Title: Saccharomyces cerevisiae YNL011C (Uncharacterized protein YNL011C)

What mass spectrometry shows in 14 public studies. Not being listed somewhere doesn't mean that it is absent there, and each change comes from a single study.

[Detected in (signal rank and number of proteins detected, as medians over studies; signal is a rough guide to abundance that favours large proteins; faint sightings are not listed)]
cultured cells: rank 2100 of 4100 (12 studies, middle half 1500 to 2400)

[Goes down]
whole cells of Saccharomyces cerevisiae strain BY4741; oleate vs glucose as carbon source: 1.6-fold (n=4)

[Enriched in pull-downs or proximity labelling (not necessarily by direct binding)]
anti-HA pull-downs from Saccharomyces cerevisiae cell lysates; HA-PUB1 mutant N pull-down vs background control pull-down: 3-fold (n=5)
cobalt-affinity pull-downs from UV-irradiated Saccharomyces cerevisiae W303 cells; His-Hsc82 pull-down vs untagged strain pull-down: 2.1-fold (n=3)